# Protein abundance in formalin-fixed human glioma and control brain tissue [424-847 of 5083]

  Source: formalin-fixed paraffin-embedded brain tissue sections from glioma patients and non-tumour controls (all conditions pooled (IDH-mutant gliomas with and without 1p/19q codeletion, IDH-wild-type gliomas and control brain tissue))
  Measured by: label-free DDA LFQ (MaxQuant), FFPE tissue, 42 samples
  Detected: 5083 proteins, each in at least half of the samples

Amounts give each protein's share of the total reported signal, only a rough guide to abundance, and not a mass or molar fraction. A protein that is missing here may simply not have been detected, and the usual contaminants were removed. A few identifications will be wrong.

424. S100A6 Protein S100-A6 — 0.041%
425. RPS18 Small ribosomal subunit protein uS13 — 0.041%
426. RAB3A Ras-related protein Rab-3A — 0.041%, detected in 41 of 42
427. DBN1 Drebrin — 0.041%
428. MIF Macrophage migration inhibitory factor — 0.04%
429. RPSA Small ribosomal subunit protein uS2 — 0.04%
430. PCBP1 Poly(rC)-binding protein 1 — 0.04%
431. TPP1 Tripeptidyl-peptidase 1 — 0.04%
432. PHYHIPL Phytanoyl-CoA hydroxylase-interacting protein-like — 0.04%
433. DDX39B Spliceosome RNA helicase DDX39B — 0.04%
434. DPP6 A-type potassium channel modulatory protein DPP6 — 0.04%
435. ATP5PD ATP synthase peripheral stalk subunit d, mitochondrial — 0.04%
436. LANCL1 Glutathione S-transferase LANCL1 — 0.04%
437. DLST Dihydrolipoyllysine-residue succinyltransferase component of 2-oxoglutarate dehydrogenase complex, mitochondrial — 0.04%
438. DCTN2 Dynactin subunit 2 — 0.04%
439. HINT1 Adenosine 5'-monophosphoramidase HINT1 — 0.039%
440. GSTM3 Glutathione S-transferase Mu 3 — 0.039%
441. GNB2 Guanine nucleotide-binding protein G(I)/G(S)/G(T) subunit beta-2 — 0.039%
442. UNC13D Protein unc-13 homolog D — 0.039%, detected in 41 of 42
443. CRYL1 Lambda-crystallin homolog — 0.039%
444. PALM Paralemmin-1 — 0.039%
445. NONO Non-POU domain-containing octamer-binding protein — 0.039%
446. CD44 CD44 antigen — 0.039%
447. ACTR3 Actin-related protein 3 — 0.039%
448. HMGB1/HMGB1P1 High mobility group protein B1 — 0.039%
449. ETFA Electron transfer flavoprotein subunit alpha, mitochondrial — 0.038%
450. MAPRE2 Microtubule-associated protein RP/EB family member 2 — 0.038%
451. DLAT Dihydrolipoyllysine-residue acetyltransferase component of pyruvate dehydrogenase complex, mitochondrial — 0.038%
452. RAP1B/RAP1BL Ras-related protein Rap-1b — 0.038%
453. RPS9 Small ribosomal subunit protein uS4 — 0.038%
454. IGHA1 Immunoglobulin heavy constant alpha 1 — 0.038%
455. ENPP6 Glycerophosphocholine cholinephosphodiesterase ENPP6 — 0.037%
456. PDCD6IP Programmed cell death 6-interacting protein — 0.037%
457. HSPA2 Heat shock-related 70 kDa protein 2 — 0.037%
458. LTA4H Leukotriene A-4 hydrolase — 0.037%
459. ACLY ATP-citrate synthase — 0.037%
460. SLC25A22 Mitochondrial glutamate carrier 1 — 0.037%
461. CAPZB F-actin-capping protein subunit beta — 0.037%
462. CSRP1 Cysteine and glycine-rich protein 1 — 0.037%
463. SND1 Staphylococcal nuclease domain-containing protein 1 — 0.037%
464. DNM2 Dynamin-2 — 0.037%
465. DDX17 Probable ATP-dependent RNA helicase DDX17 — 0.037%
466. HNRNPL Heterogeneous nuclear ribonucleoprotein L — 0.037%
467. DDX1 ATP-dependent RNA helicase DDX1 — 0.036%
468. FLNC Filamin-C — 0.036%
469. RPS16 Small ribosomal subunit protein uS9 — 0.036%
470. DST Dystonin — 0.036%
471. TMOD2 Tropomodulin-2 — 0.036%
472. IDH1 Isocitrate dehydrogenase [NADP] cytoplasmic — 0.036%
473. NAMPT Nicotinamide phosphoribosyltransferase — 0.036%
474. CLIC4 Chloride intracellular channel protein 4 — 0.036%
475. DPYSL4 Dihydropyrimidinase-related protein 4 — 0.036%
476. RBMX RNA-binding motif protein, X chromosome — 0.036%
477. RAB5A Ras-related protein Rab-5A — 0.036%
478. KBTBD11 Kelch repeat and BTB domain-containing protein 11 — 0.036%
479. ARHGAP1 Rho GTPase-activating protein 1 — 0.036%
480. BIN1 Myc box-dependent-interacting protein 1 — 0.036%
481. CAMK2B Calcium/calmodulin-dependent protein kinase type II subunit beta — 0.036%
482. CSE1L Exportin-2 — 0.036%
483. RPL7 Large ribosomal subunit protein uL30 — 0.036%
484. PSMD2 26S proteasome non-ATPase regulatory subunit 2 — 0.036%
485. GRHPR Glyoxylate reductase/hydroxypyruvate reductase — 0.036%
486. S100A1 Protein S100-A1 — 0.036%
487. MTCH2 Mitochondrial carrier homolog 2 — 0.036%
488. ESD S-formylglutathione hydrolase — 0.036%
489. RPS2 Small ribosomal subunit protein uS5 — 0.035%
490. EIF5A/EIF5AL1 Eukaryotic translation initiation factor 5A-1 — 0.035%
491. ST13/ST13P5 Hsc70-interacting protein — 0.035%
492. ACTR2 Actin-related protein 2 — 0.035%
493. GLO1 Lactoylglutathione lyase — 0.035%
494. MYL6 Myosin light polypeptide 6 — 0.035%
495. COTL1 Coactosin-like protein — 0.035%
496. OTUB1 Ubiquitin thioesterase OTUB1 — 0.035%
497. VARS1 Valine--tRNA ligase — 0.035%
498. RPL7A Large ribosomal subunit protein eL8 — 0.035%
499. PPP1CB Serine/threonine-protein phosphatase PP1-beta catalytic subunit — 0.035%
500. VDAC3 Non-selective voltage-gated ion channel VDAC3 — 0.035%
501. APOB Apolipoprotein B-100 — 0.035%
502. TPM4 Tropomyosin alpha-4 chain — 0.034%
503. PAFAH1B1 Platelet-activating factor acetylhydrolase IB subunit beta — 0.034%
504. RPL6 Large ribosomal subunit protein eL6 — 0.034%
505. KHSRP Far upstream element-binding protein 2 — 0.034%
506. HNRNPA0 Heterogeneous nuclear ribonucleoprotein A0 — 0.034%
507. PABPC1 Polyadenylate-binding protein 1 — 0.034%
508. NHERF1 Na(+)/H(+) exchange regulatory cofactor NHE-RF1 — 0.034%
509. ATP6V0D1 V-type proton ATPase subunit d 1 — 0.034%
510. CTNND2 Catenin delta-2 — 0.034%
511. DECR1 2,4-dienoyl-CoA reductase [(3E)-enoyl-CoA-producing], mitochondrial — 0.034%
512. SFN 14-3-3 protein sigma — 0.034%, detected in 38 of 42
513. FLOT1 Flotillin-1 — 0.034%
514. MAP2K1 Dual specificity mitogen-activated protein kinase kinase 1 — 0.034%
515. RPN1 Dolichyl-diphosphooligosaccharide--protein glycosyltransferase subunit 1 — 0.034%
516. NCAM2 Neural cell adhesion molecule 2 — 0.034%
517. PLCB1 1-phosphatidylinositol 4,5-bisphosphate phosphodiesterase beta-1 — 0.034%
518. DDB1 DNA damage-binding protein 1 — 0.034%
519. PRKCA Protein kinase C alpha type — 0.033%
520. LLGL1 Lethal(2) giant larvae protein homolog 1 — 0.033%
521. LASP1 LIM and SH3 domain protein 1 — 0.033%
522. SERPINA3 Alpha-1-antichymotrypsin — 0.033%
523. HNRNPH1 Heterogeneous nuclear ribonucleoprotein H — 0.033%
524. CAPN1 Calpain-1 catalytic subunit — 0.033%
525. ACOT7 Cytosolic acyl coenzyme A thioester hydrolase — 0.033%
526. ILF2 Interleukin enhancer-binding factor 2 — 0.033%
527. PPIB Peptidyl-prolyl cis-trans isomerase B — 0.033%
528. SELENBP1 Methanethiol oxidase — 0.033%
529. RPL8 Large ribosomal subunit protein uL2 — 0.033%
530. HUWE1 E3 ubiquitin-protein ligase HUWE1 — 0.033%
531. ALDH1L1 Cytosolic 10-formyltetrahydrofolate dehydrogenase — 0.033%
532. CDC42 Cell division control protein 42 homolog — 0.033%
533. AKR1A1 Aldo-keto reductase family 1 member A1 — 0.033%
534. PCBP2 Poly(rC)-binding protein 2 — 0.033%
535. RDX Radixin — 0.032%
536. FHL1 Four and a half LIM domains protein 1 — 0.032%
537. PURA Transcriptional activator protein Pur-alpha — 0.032%
538. SNCG Gamma-synuclein — 0.032%, detected in 40 of 42
539. CISD1 CDGSH iron-sulfur domain-containing protein 1 — 0.032%
540. EEF1A2 Elongation factor 1-alpha 2 — 0.032%
541. HGS Hepatocyte growth factor-regulated tyrosine kinase substrate — 0.032%
542. PDIA4 Protein disulfide-isomerase A4 — 0.032%
543. RUFY3 Protein RUFY3 — 0.032%
544. PTPN11 Tyrosine-protein phosphatase non-receptor type 11 — 0.032%
545. BSN Protein bassoon — 0.032%
546. UQCRFS1/UQCRFS1P1 Cytochrome b-c1 complex subunit Rieske, mitochondrial — 0.032%
547. LRRC47 Leucine-rich repeat-containing protein 47 — 0.032%
548. GNA13 Guanine nucleotide-binding protein subunit alpha-13 — 0.031%
549. PRPS1 Ribose-phosphate pyrophosphokinase 1 — 0.031%
550. GLS Glutaminase kidney isoform, mitochondrial — 0.031%
551. RPS3A Small ribosomal subunit protein eS1 — 0.031%
552. PGLS 6-phosphogluconolactonase — 0.031%
553. HSPH1 Heat shock protein 105 kDa — 0.031%
554. UBE2V2 Ubiquitin-conjugating enzyme E2 variant 2 — 0.031%
555. ARL8B ADP-ribosylation factor-like protein 8B — 0.031%
556. HYOU1 Hypoxia up-regulated protein 1 — 0.031%
557. NDUFAF2 NADH dehydrogenase [ubiquinone] 1 alpha subcomplex assembly factor 2 — 0.031%
558. IDH3B Isocitrate dehydrogenase [NAD] subunit beta, mitochondrial — 0.031%
559. PDIA6 Protein disulfide-isomerase A6 — 0.031%
560. RALA Ras-related protein Ral-A — 0.031%
561. GDA Guanine deaminase — 0.03%
562. APMAP Adipocyte plasma membrane-associated protein — 0.03%
563. IPO5 Importin-5 — 0.03%
564. TJP2 Tight junction protein 2 — 0.03%
565. TUBB2B Tubulin beta-2B chain — 0.03%, detected in 41 of 42
566. H2BC17 Histone H2B type 1-O — 0.03%
567. PARP1 Poly [ADP-ribose] polymerase 1 — 0.03%
568. XPO1 Exportin-1 — 0.03%
569. COX5B Cytochrome c oxidase subunit 5B, mitochondrial — 0.03%
570. FARSB Phenylalanine--tRNA ligase beta subunit — 0.03%
571. EEF1D Elongation factor 1-delta — 0.03%
572. PTBP1 Polypyrimidine tract-binding protein 1 — 0.03%
573. ETFB Electron transfer flavoprotein subunit beta — 0.03%
574. CD9 CD9 antigen — 0.03%
575. ECHS1 Enoyl-CoA hydratase, mitochondrial — 0.03%
576. CYC1 Cytochrome c1, heme protein, mitochondrial — 0.03%
577. RPLP0/RPLP0P6 Large ribosomal subunit protein uL10 — 0.03%
578. MAPRE1 Microtubule-associated protein RP/EB family member 1 — 0.03%
579. RPS7 Small ribosomal subunit protein eS7 — 0.03%
580. KIF5C Kinesin heavy chain isoform 5C — 0.029%
581. HPCA Neuron-specific calcium-binding protein hippocalcin — 0.029%
582. SLC25A4 ADP/ATP translocase 1 — 0.029%
583. RPS11 Small ribosomal subunit protein uS17 — 0.029%
584. SV2A Synaptic vesicle glycoprotein 2A — 0.029%
585. RPL13 Large ribosomal subunit protein eL13 — 0.029%
586. PFN2 Profilin-2 — 0.029%
587. KLC1 Kinesin light chain 1 — 0.029%
588. IQGAP1 Ras GTPase-activating-like protein IQGAP1 — 0.029%
589. CRYZ Quinone oxidoreductase — 0.029%
590. RAP1GDS1 Rap1 GTPase-GDP dissociation stimulator 1 — 0.029%
591. HSPG2 Basement membrane-specific heparan sulfate proteoglycan core protein — 0.029%
592. GSTO1 Glutathione S-transferase omega-1 — 0.029%
593. SUCLA2 Succinate--CoA ligase [ADP-forming] subunit beta, mitochondrial — 0.029%
594. CLIP2 CAP-Gly domain-containing linker protein 2 — 0.029%
595. PRKAR2A cAMP-dependent protein kinase type II-alpha regulatory subunit — 0.029%
596. CKAP5 Cytoskeleton-associated protein 5 — 0.029%
597. TRIM2 Tripartite motif-containing protein 2 — 0.029%
598. RAB14 Ras-related protein Rab-14 — 0.028%
599. TLN2 Talin-2 — 0.028%
600. CAPZA2 F-actin-capping protein subunit alpha-2 — 0.028%
601. CAMK2D Calcium/calmodulin-dependent protein kinase type II subunit delta — 0.028%
602. ATP5MG ATP synthase F(0) complex subunit g, mitochondrial — 0.028%
603. PYGM Glycogen phosphorylase, muscle form — 0.028%
604. UGP2 UTP--glucose-1-phosphate uridylyltransferase — 0.028%
605. GARS1 Glycine--tRNA ligase — 0.028%
606. OXR1 Oxidation resistance protein 1 — 0.028%
607. HACD3 Very-long-chain (3R)-3-hydroxyacyl-CoA dehydratase 3 — 0.028%
608. EPRS1 Bifunctional glutamate/proline--tRNA ligase — 0.028%
609. RMDN3 Regulator of microtubule dynamics protein 3 — 0.028%
610. LONP1 Lon protease homolog, mitochondrial — 0.028%
611. MVP Major vault protein — 0.028%
612. EIF3A Eukaryotic translation initiation factor 3 subunit A — 0.028%
613. OLA1 Obg-like ATPase 1 — 0.028%
614. NDUFS3 NADH dehydrogenase [ubiquinone] iron-sulfur protein 3, mitochondrial — 0.027%
615. PAICS Bifunctional phosphoribosylaminoimidazole carboxylase/phosphoribosylaminoimidazole succinocarboxamide synthetase — 0.027%
616. HADH Hydroxyacyl-coenzyme A dehydrogenase, mitochondrial — 0.027%
617. TAGLN3 Transgelin-3 — 0.027%
618. TBCB Tubulin-folding cofactor B — 0.027%
619. RHOA Transforming protein RhoA — 0.027%
620. SYP Synaptophysin — 0.027%, detected in 41 of 42
621. RTN3 Reticulon-3 — 0.027%
622. ATL1 Atlastin-1 — 0.027%
623. EIF4H Eukaryotic translation initiation factor 4H — 0.027%
624. EEA1 Early endosome antigen 1 — 0.027%
625. ACADVL Very long-chain specific acyl-CoA dehydrogenase, mitochondrial — 0.027%
626. UBR4 E3 ubiquitin-protein ligase UBR4 — 0.027%
627. RPL3 Large ribosomal subunit protein uL3 — 0.027%
628. CADPS Calcium-dependent secretion activator 1 — 0.027%
629. NDUFS2 NADH dehydrogenase [ubiquinone] iron-sulfur protein 2, mitochondrial — 0.027%
630. TJP1 Tight junction protein 1 — 0.027%
631. COX6C Cytochrome c oxidase subunit 6C — 0.027%
632. WARS1 Tryptophan--tRNA ligase, cytoplasmic — 0.027%
633. MAPK3 Mitogen-activated protein kinase 3 — 0.027%
634. NDUFV1 NADH dehydrogenase [ubiquinone] flavoprotein 1, mitochondrial — 0.027%
635. AK3 GTP:AMP phosphotransferase AK3, mitochondrial — 0.027%
636. PRKCSH Glucosidase 2 subunit beta — 0.027%
637. ATP6V1C1 V-type proton ATPase subunit C 1 — 0.027%
638. DDX3X ATP-dependent RNA helicase DDX3X — 0.026%
639. FLOT2 Flotillin-2 — 0.026%
640. NDUFA13 NADH dehydrogenase [ubiquinone] 1 alpha subcomplex subunit 13 — 0.026%
641. SUCLG1 Succinate--CoA ligase [ADP/GDP-forming] subunit alpha, mitochondrial — 0.026%
642. SNCA Alpha-synuclein — 0.026%
643. H2AC11/H2AC14/H2AJ/… Histone H2A type 1 — 0.026%, detected in 41 of 42
644. H3-3A/H3-5 Histone H3.3 — 0.026%
645. ACYP2 Acylphosphatase-2 — 0.026%
646. ARPC1A Actin-related protein 2/3 complex subunit 1A — 0.026%
647. PTPA Serine/threonine-protein phosphatase 2A activator — 0.026%
648. RTCB RNA-splicing ligase RtcB homolog — 0.026%
649. CRIP2 Cysteine-rich protein 2 — 0.026%
650. UQCRB Cytochrome b-c1 complex subunit 7 — 0.026%
651. APP Amyloid-beta precursor protein — 0.026%
652. AKR7A2 Aflatoxin B1 aldehyde reductase member 2 — 0.026%
653. HPRT1 Hypoxanthine-guanine phosphoribosyltransferase — 0.025%
654. IGHG2 Immunoglobulin heavy constant gamma 2 — 0.025%, detected in 41 of 42
655. PSMD11 26S proteasome non-ATPase regulatory subunit 11 — 0.025%
656. FMNL2 Formin-like protein 2 — 0.025%
657. SET Protein SET — 0.025%
658. ALAD Delta-aminolevulinic acid dehydratase — 0.025%
659. COPA Coatomer subunit alpha — 0.025%
660. RPS8 Small ribosomal subunit protein eS8 — 0.025%
661. CLTB Clathrin light chain B — 0.025%
662. PRPF8 Pre-mRNA-processing-splicing factor 8 — 0.025%
663. FLNB Filamin-B — 0.025%
664. GNG2 Guanine nucleotide-binding protein G(I)/G(S)/G(O) subunit gamma-2 — 0.025%
665. DCLK2 Serine/threonine-protein kinase DCLK2 — 0.025%
666. PRKACA cAMP-dependent protein kinase catalytic subunit alpha — 0.025%
667. RPS25 Small ribosomal subunit protein eS25 — 0.025%
668. LETM1 Mitochondrial proton/calcium exchanger protein — 0.025%
669. HAPLN2 Hyaluronan and proteoglycan link protein 2 — 0.025%, detected in 38 of 42
670. SKP1 S-phase kinase-associated protein 1 — 0.025%
671. SSBP1 Single-stranded DNA-binding protein, mitochondrial — 0.025%
672. ATP2B2 Plasma membrane calcium-transporting ATPase 2 — 0.025%
673. SFXN3 Sideroflexin-3 — 0.024%
674. RNH1 Ribonuclease inhibitor — 0.024%
675. PSMD3 26S proteasome non-ATPase regulatory subunit 3 — 0.024%
676. CYRIB CYFIP-related Rac1 interactor B — 0.024%
677. OMG Oligodendrocyte-myelin glycoprotein — 0.024%, detected in 41 of 42
678. TRAP1 Heat shock protein 75 kDa, mitochondrial — 0.024%
679. ACO1 Cytoplasmic aconitate hydratase — 0.024%
680. CNN3 Calponin-3 — 0.024%
681. G6PD Glucose-6-phosphate 1-dehydrogenase — 0.024%
682. LSAMP Limbic system-associated membrane protein — 0.024%
683. CLTA Clathrin light chain A — 0.024%
684. CAPZA1 F-actin-capping protein subunit alpha-1 — 0.024%
685. GDAP1 Ganglioside-induced differentiation-associated protein 1 — 0.024%
686. ME3 NADP-dependent malic enzyme, mitochondrial — 0.024%
687. CAPNS1 Calpain small subunit 1 — 0.024%
688. RACK1 Small ribosomal subunit protein RACK1 — 0.024%
689. C1QBP Complement component 1 Q subcomponent-binding protein, mitochondrial — 0.024%
690. SLC25A5 ADP/ATP translocase 2 — 0.024%
691. SERPINB6 Serpin B6 — 0.024%
692. SPTB Spectrin beta chain, erythrocytic — 0.024%
693. RPS19 Small ribosomal subunit protein eS19 — 0.024%
694. PSMA1 Proteasome subunit alpha type-1 — 0.023%
695. CEND1 Cell cycle exit and neuronal differentiation protein 1 — 0.023%
696. RPL5 Large ribosomal subunit protein uL18 — 0.023%
697. MYO18A Unconventional myosin-XVIIIa — 0.023%
698. PGM2L1 Glucose 1,6-bisphosphate synthase — 0.023%
699. AP2S1 AP-2 complex subunit sigma — 0.023%
700. TOMM70 Mitochondrial import receptor subunit TOM70 — 0.023%
701. CTTN Src substrate cortactin — 0.023%
702. FARP1 FERM, ARHGEF and pleckstrin domain-containing protein 1 — 0.023%
703. UQCRQ Cytochrome b-c1 complex subunit 8 — 0.023%
704. GJA1 Gap junction alpha-1 protein — 0.023%, detected in 41 of 42
705. FABP5 Fatty acid-binding protein 5 — 0.023%
706. ASAH1 Acid ceramidase — 0.023%
707. KTN1 Kinectin — 0.023%
708. PPP1R7 Protein phosphatase 1 regulatory subunit 7 — 0.023%
709. SARS1 Serine--tRNA ligase, cytoplasmic — 0.023%
710. ATP6V1D V-type proton ATPase subunit D — 0.023%
711. L1CAM Neural cell adhesion molecule L1 — 0.023%
712. HSPA6 Heat shock 70 kDa protein 6 — 0.023%, detected in 24 of 42
713. DNAJC6 Auxilin — 0.023%, detected in 41 of 42
714. FABP7 Fatty acid-binding protein, brain — 0.023%
715. ATP5F1D ATP synthase F(1) complex subunit delta, mitochondrial — 0.023%
716. SNRNP200 U5 small nuclear ribonucleoprotein 200 kDa helicase — 0.023%
717. SPTA1 Spectrin alpha chain, erythrocytic 1 — 0.023%
718. HAPLN1 Hyaluronan and proteoglycan link protein 1 — 0.022%, detected in 41 of 42
719. NARS1 Asparagine--tRNA ligase, cytoplasmic — 0.022%
720. SHMT2 Serine hydroxymethyltransferase, mitochondrial — 0.022%
721. DMXL2 DmX-like protein 2 — 0.022%
722. PAFAH1B2 Platelet-activating factor acetylhydrolase IB subunit alpha2 — 0.022%
723. BAG3 BAG family molecular chaperone regulator 3 — 0.022%
724. ATP6V1G2 V-type proton ATPase subunit G 2 — 0.022%
725. RPS13 Small ribosomal subunit protein uS15 — 0.022%
726. APEX1 DNA repair nuclease/redox regulator APEX1 — 0.022%
727. PSMC4 26S proteasome regulatory subunit 6B — 0.022%
728. AP3D1 AP-3 complex subunit delta-1 — 0.022%
729. EFHD2 EF-hand domain-containing protein D2 — 0.022%
730. TRIM28 Transcription intermediary factor 1-beta — 0.022%
731. RPL23A Large ribosomal subunit protein uL23 — 0.022%
732. AP1B1 AP-1 complex subunit beta-1 — 0.022%
733. HNRNPUL2 Heterogeneous nuclear ribonucleoprotein U-like protein 2 — 0.022%
734. CORO1C Coronin-1C — 0.022%
735. RPL31 Large ribosomal subunit protein eL31 — 0.022%
736. MAPRE3 Microtubule-associated protein RP/EB family member 3 — 0.021%
737. B2M Beta-2-microglobulin — 0.021%
738. USP9X Ubiquitin carboxyl-terminal hydrolase 9X — 0.021%
739. ATP2B1 Plasma membrane calcium-transporting ATPase 1 — 0.021%
740. FARSA Phenylalanine--tRNA ligase alpha subunit — 0.021%
741. DNM3 Dynamin-3 — 0.021%
742. ANXA7 Annexin A7 — 0.021%
743. NAP1L4 Nucleosome assembly protein 1-like 4 — 0.021%
744. FKBP4 Peptidyl-prolyl cis-trans isomerase FKBP4 — 0.021%
745. ANK1 Ankyrin-1 — 0.021%
746. MYH14 Myosin-14 — 0.021%
747. FABP3 Fatty acid-binding protein, heart — 0.021%
748. BANF1 Barrier-to-autointegration factor — 0.021%
749. GLOD4 Glyoxalase domain-containing protein 4 — 0.021%
750. REEP5 Receptor expression-enhancing protein 5 — 0.021%
751. RPS14 Small ribosomal subunit protein uS11 — 0.021%
752. USP14 Ubiquitin carboxyl-terminal hydrolase 14 — 0.02%
753. RPL10A Large ribosomal subunit protein uL1 — 0.02%
754. CADM3 Cell adhesion molecule 3 — 0.02%
755. S100A13 Protein S100-A13 — 0.02%
756. NAGK N-acetyl-D-glucosamine kinase — 0.02%
757. CRAT Carnitine O-acetyltransferase — 0.02%
758. PRRT2 Proline-rich transmembrane protein 2 — 0.02%, detected in 40 of 42
759. ERLIN2 Erlin-2 — 0.02%
760. XPO7 Exportin-7 — 0.02%
761. TSNAX Translin-associated protein X — 0.02%
762. PAFAH1B3 Platelet-activating factor acetylhydrolase IB subunit alpha1 — 0.02%
763. PON2 Serum paraoxonase/arylesterase 2 — 0.02%
764. NSFL1C NSFL1 cofactor p47 — 0.02%
765. PSMB5 Proteasome subunit beta type-5 — 0.02%
766. DLG4 Disks large homolog 4 — 0.02%
767. NRGN Neurogranin — 0.02%, detected in 33 of 42
768. PSMA7 Proteasome subunit alpha type-7 — 0.02%
769. PRKAR1A cAMP-dependent protein kinase type I-alpha regulatory subunit — 0.02%
770. ACAA2 3-ketoacyl-CoA thiolase, mitochondrial — 0.02%
771. COL6A1 Collagen alpha-1(VI) chain — 0.02%
772. CAPN2 Calpain-2 catalytic subunit — 0.02%
773. DBNL Drebrin-like protein — 0.02%
774. MAT2A S-adenosylmethionine synthase isoform type-2 — 0.02%
775. GNG7 Guanine nucleotide-binding protein G(I)/G(S)/G(O) subunit gamma-7 — 0.02%
776. MINK1 Misshapen-like kinase 1 — 0.02%
777. RAP2A Ras-related protein Rap-2a — 0.02%
778. GCN1 Stalled ribosome sensor GCN1 — 0.02%
779. CADM2 Cell adhesion molecule 2 — 0.02%, detected in 41 of 42
780. RPS20 Small ribosomal subunit protein uS10 — 0.02%
781. PA2G4 Proliferation-associated protein 2G4 — 0.02%
782. ME2 NAD-dependent malic enzyme, mitochondrial — 0.02%
783. PPA1 Inorganic pyrophosphatase — 0.02%
784. PPP2R2A Serine/threonine-protein phosphatase 2A 55 kDa regulatory subunit B alpha isoform — 0.02%
785. GART Trifunctional purine biosynthetic protein adenosine-3 — 0.02%
786. TAGLN2 Transgelin-2 — 0.019%
787. RUVBL2 RuvB-like 2 — 0.019%
788. STOM Stomatin — 0.019%
789. IPO7 Importin-7 — 0.019%
790. KRAS GTPase KRas — 0.019%
791. ALDH1A1 Aldehyde dehydrogenase 1A1 — 0.019%
792. AK4 Adenylate kinase 4, mitochondrial — 0.019%
793. AIFM1 Apoptosis-inducing factor 1, mitochondrial — 0.019%
794. PLCD1 1-phosphatidylinositol 4,5-bisphosphate phosphodiesterase delta-1 — 0.019%
795. NDRG1 Protein NDRG1 — 0.019%
796. RPN2 Dolichyl-diphosphooligosaccharide--protein glycosyltransferase subunit 2 — 0.019%
797. TPPP3 Tubulin polymerization-promoting protein family member 3 — 0.019%
798. SLC1A4 Neutral amino acid transporter A — 0.019%
799. NAPG Gamma-soluble NSF attachment protein — 0.019%
800. PSMD1 26S proteasome non-ATPase regulatory subunit 1 — 0.019%
801. CTBP1 C-terminal-binding protein 1 — 0.019%
802. NAPA Alpha-soluble NSF attachment protein — 0.019%
803. SRSF1 Serine/arginine-rich splicing factor 1 — 0.019%
804. DYNC1LI2 Cytoplasmic dynein 1 light intermediate chain 2 — 0.019%
805. TNPO1 Transportin-1 — 0.019%
806. PSMD6 26S proteasome non-ATPase regulatory subunit 6 — 0.019%
807. CAP2 Adenylyl cyclase-associated protein 2 — 0.019%
808. GET3 ATPase GET3 — 0.019%
809. HAGH Hydroxyacylglutathione hydrolase, mitochondrial — 0.019%
810. QKI KH domain-containing RNA-binding protein QKI — 0.019%
811. GSR Glutathione reductase, mitochondrial — 0.019%
812. SBF1 Myotubularin-related protein 5 — 0.019%
813. SYNCRIP Heterogeneous nuclear ribonucleoprotein Q — 0.019%
814. CNRIP1 CB1 cannabinoid receptor-interacting protein 1 — 0.019%
815. SORBS1 Sorbin and SH3 domain-containing protein 1 — 0.019%
816. SLC8A2 Sodium/calcium exchanger 2 — 0.019%, detected in 41 of 42
817. PCSK1N ProSAAS — 0.019%
818. GNAI1 Guanine nucleotide-binding protein G(i) subunit alpha-1 — 0.019%
819. SORD Sorbitol dehydrogenase — 0.019%
820. ARL6IP5 PRA1 family protein 3 — 0.019%
821. PDXP Chronophin — 0.018%
822. MYL12B Myosin regulatory light chain 12B — 0.018%
823. SNRPD1 Small nuclear ribonucleoprotein Sm D1 — 0.018%
824. EIF4A2 Eukaryotic initiation factor 4A-II — 0.018%
825. CPNE3 Copine-3 — 0.018%
826. RO60 RNA-binding protein RO60 — 0.018%
827. CAMKV CaM kinase-like vesicle-associated protein — 0.018%
828. KIF2A Kinesin-like protein KIF2A — 0.018%
829. FERMT2 Fermitin family homolog 2 — 0.018%
830. EIF4G1 Eukaryotic translation initiation factor 4 gamma 1 — 0.018%
831. PPP2CB Serine/threonine-protein phosphatase 2A catalytic subunit beta isoform — 0.018%
832. ESYT1 Extended synaptotagmin-1 — 0.018%
833. SCCPDH Saccharopine dehydrogenase-like oxidoreductase — 0.018%
834. DDX6 Probable ATP-dependent RNA helicase DDX6 — 0.018%
835. IGHM — 0.018%
836. AP3B2 AP-3 complex subunit beta-2 — 0.018%
837. SH3GLB2 Endophilin-B2 — 0.018%
838. ARPC3 Actin-related protein 2/3 complex subunit 3 — 0.018%
839. AGL Glycogen debranching enzyme — 0.018%
840. ARF4 ADP-ribosylation factor 4 — 0.018%
841. MARS1 Methionine--tRNA ligase, cytoplasmic — 0.018%
842. RPS10-NUDT3 Small ribosomal subunit protein eS10 — 0.018%
843. HNRNPH3 Heterogeneous nuclear ribonucleoprotein H3 — 0.018%
844. SEPTIN4 Septin-4 — 0.018%
845. RPLP2 Large ribosomal subunit protein P2 — 0.018%
846. IARS1 Isoleucine--tRNA ligase, cytoplasmic — 0.018%
847. CMPK1 UMP-CMP kinase — 0.018%